# Sus scrofa APOF – Sus scrofa ovarian and testicular apolipoprotein N (ApoN), mRNA.

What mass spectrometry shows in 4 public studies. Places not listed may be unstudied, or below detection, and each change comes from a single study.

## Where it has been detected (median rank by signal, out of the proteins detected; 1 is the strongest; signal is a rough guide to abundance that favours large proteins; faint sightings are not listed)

- right atrium — no. 1900 of 5200 (1 study)
- lung upper lobe — no. 1700 of 2900 (1 study)
- right ventricle — no. 2600 of 5000 (1 study)
- left ventricle — no. 2700 of 5000 (1 study)
- left atrium — no. 2900 of 5200 (1 study)
- pancreas — no. 3400 of 6900 (1 study)

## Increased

- longissimus dorsi muscle of large-body Lijiang pigs; 6 months vs 0 months old, large-body Lijiang pigs: 6.5× (n=3)
- longissimus dorsi muscle of small-body Lijiang pigs; 6 months vs 0 months old, small-body Lijiang pigs: 2× (n=3)